Serum proteome of adults with acute respiratory distress syndrome versus healthy adults

Serum from mechanically ventilated adults with acute respiratory distress syndrome (ARDS), sampled within 24 hours of diagnosis, was compared with serum from healthy volunteers using data-independent acquisition mass spectrometry. ARDS is an acute inflammatory lung injury in which the alveolar barrier becomes leaky, causing fluid-filled airspaces and severe hypoxaemia.

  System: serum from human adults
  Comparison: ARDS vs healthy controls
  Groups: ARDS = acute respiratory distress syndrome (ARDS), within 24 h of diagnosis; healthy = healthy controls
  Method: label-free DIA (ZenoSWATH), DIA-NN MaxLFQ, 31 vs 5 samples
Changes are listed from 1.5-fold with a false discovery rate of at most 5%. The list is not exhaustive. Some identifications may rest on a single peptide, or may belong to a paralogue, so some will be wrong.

Of 428 proteins tested, 44 were higher and 57 lower in “ARDS” than in “healthy”.

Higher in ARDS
Gene name	Protein	Fold change	Replicates agreeing
CRP	C-reactive protein	240x	31/31
SAA1	Serum amyloid A-1 protein	57x	31/31
FGG	Fibrinogen gamma chain	11x	31/31
FGB	Fibrinogen beta chain	9.6x	31/31
LBP	Lipopolysaccharide-binding protein	7.7x	31/31
SFTPB	Pulmonary surfactant-associated protein B	6.9x	31/31
H4C1	Histone H4	6.6x	29/29
LCN2	Neutrophil gelatinase-associated lipocalin	4.8x	29/29
LRG1	Leucine-rich alpha-2-glycoprotein	4.3x	31/31
ACTB/ACTG1	Actin, cytoplasmic 1	4x	30/31
CD163	Scavenger receptor cysteine-rich type 1 protein M130	3.9x	30/31
B2M	Beta-2-microglobulin	3.8x	30/31
DEFA1	Neutrophil defensin 1	3.6x	29/31
RPS27A/UBB/UBC/…	Ubiquitin-ribosomal protein eS31 fusion protein	3.5x	29/31
SERPINA3	Alpha-1-antichymotrypsin	3.4x	31/31
LCP1	Plastin-2	3.3x	30/31
TIMP1	Metalloproteinase inhibitor 1	3.3x	30/31
CFHR3	Complement factor H-related protein 3	3.3x	26/30
PPIA	Peptidyl-prolyl cis-trans isomerase A	3.1x	28/28
LDHA	L-lactate dehydrogenase A chain	2.9x	30/31
TNC	Tenascin	2.8x	30/30
ICAM1	Intercellular adhesion molecule 1	2.8x	31/31
VWF	von Willebrand factor	2.8x	28/31
IGFBP2	Insulin-like growth factor-binding protein 2	2.8x	31/31
CAT	Catalase	2.8x	28/30
IGFBP4	Insulin-like growth factor-binding protein 4	2.7x	31/31
VCAM1	Vascular cell adhesion protein 1	2.6x	29/31
ALDOA	Fructose-bisphosphate aldolase A	2.5x	29/29
PFN1	Profilin-1	2.5x	27/30
PIGR	Polymeric immunoglobulin receptor	2.5x	27/31
ORM1	Alpha-1-acid glycoprotein 1	2.4x	31/31
FCGR3A	Low affinity immunoglobulin gamma Fc region receptor III-A	2.1x	26/31
ITIH3	Inter-alpha-trypsin inhibitor heavy chain H3	2.1x	28/31
CST3	Cystatin-C	2.1x	28/31
LYVE1	Lymphatic vessel endothelial hyaluronic acid receptor 1	2x	29/31
LDHB	L-lactate dehydrogenase B chain	2x	29/31
C9	Complement component C9	2x	27/31
CD14	Monocyte differentiation antigen CD14	1.9x	31/31
HSP90B1	Endoplasmin	1.8x	31/31
MAN1A1	Mannosyl-oligosaccharide 1,2-alpha-mannosidase IA	1.8x	29/31
SEMA4B	Semaphorin-4B	1.8x	28/30
OLFM1	Noelin	1.8x	28/30
SERPINA1	Alpha-1-antitrypsin	1.6x	30/31
QSOX1	Sulfhydryl oxidase 1	1.5x	26/31

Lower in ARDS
Gene name	Protein	Fold change	Replicates agreeing
PPBP	Platelet basic protein	5.3x	30/31
TTR	Transthyretin	4.3x	29/31
APOA4	Apolipoprotein A-IV	4.2x	30/31
SERPINA5	Plasma serine protease inhibitor	3.7x	27/29
HRG	Histidine-rich glycoprotein	3.7x	31/31
IGFALS	Insulin-like growth factor-binding protein complex acid labile subunit	3.7x	30/31
SERPINA4	Kallistatin	3.5x	30/31
GPLD1	Phosphatidylinositol-glycan-specific phospholipase D	3.2x	31/31
FN1	Fibronectin	3.2x	30/31
AFM	Afamin	3.1x	31/31
CRTAC1	Cartilage acidic protein 1	3.1x	30/31
AHSG	Alpha-2-HS-glycoprotein	3x	31/31
PGLYRP2	N-acetylmuramoyl-L-alanine amidase	3x	31/31
PON3	Serum paraoxonase/lactonase 3	3x	31/31
PF4V1	Platelet factor 4 variant	3x	10/10
CNDP1	Beta-Ala-His dipeptidase	2.9x	30/31
RBP4	Retinol-binding protein 4	2.8x	29/31
GP5	Platelet glycoprotein V	2.8x	18/21
FETUB	Fetuin-B	2.8x	31/31
IGFBP3	Insulin-like growth factor-binding protein 3	2.7x	31/31
BCHE	Cholinesterase	2.7x	31/31
GSN	Gelsolin	2.7x	31/31
CETP	Cholesteryl ester transfer protein	2.7x	28/28
LCAT	Phosphatidylcholine-sterol acyltransferase	2.6x	31/31
CLEC3B	Tetranectin	2.6x	31/31
ITIH2	Inter-alpha-trypsin inhibitor heavy chain H2	2.5x	30/31
PON1	Serum paraoxonase/arylesterase 1	2.5x	31/31
HGFAC	Hepatocyte growth factor activator serine protease	2.4x	30/31
ITIH1	Inter-alpha-trypsin inhibitor heavy chain H1	2.4x	30/31
KRTDAP	Keratinocyte differentiation-associated protein	2.4x	19/20
HPR	Haptoglobin-related protein	2.3x	30/31
APOA1	Apolipoprotein A-I	2.3x	31/31
SPP2	Secreted phosphoprotein 24	2.3x	18/20
APOM	Apolipoprotein M	2.3x	31/31
SELENOP	Selenoprotein P	2.2x	30/31
KLKB1	Plasma kallikrein	2.2x	31/31
APOA2	Apolipoprotein A-II	2.2x	31/31
PCYOX1	Prenylcysteine oxidase 1	2.1x	29/31
CFP	Properdin	2.1x	31/31
PROC	Vitamin K-dependent protein C	2.1x	29/30
F13B	Coagulation factor XIII B chain	2.1x	31/31
F12	Coagulation factor XII	2x	26/31
CRISP3	Cysteine-rich secretory protein 3	2x	31/31
PROZ	Vitamin K-dependent protein Z	2x	29/31
IGF2	Insulin-like growth factor 2	2x	30/31
CDH13	Cadherin-13	1.9x	29/29
SERPIND1	Heparin cofactor 2	1.9x	30/31
APOL1	Apolipoprotein L1	1.9x	30/31
F7	Coagulation factor VII	1.9x	27/28
DBH	Dopamine beta-hydroxylase	1.9x	30/30
TF	Serotransferrin	1.8x	31/31
ICOSLG	ICOS ligand	1.8x	28/31
ATRN	Attractin	1.7x	31/31
BTD	Biotinidase	1.7x	30/31
ISLR	Immunoglobulin superfamily containing leucine-rich repeat protein	1.6x	23/24
NCAM1	Neural cell adhesion molecule 1	1.5x	30/31
ALB	Albumin	1.5x	31/31

C-reactive protein and serum amyloid A-1 rise most, with other acute-phase proteins, while liver-made carriers such as transthyretin, retinol-binding protein 4 and afamin fall, the pattern of a systemic inflammatory response. Higher histone H4, actins, neutrophil defensin 1 and lipocalin-2 point to cell injury and neutrophil activation, and surfactant protein B suggests leak from damaged alveoli. Fibrinogen in serum and the fall in platelet proteins such as platelet basic protein may partly reflect differences in clotting and platelet counts rather than circulating levels.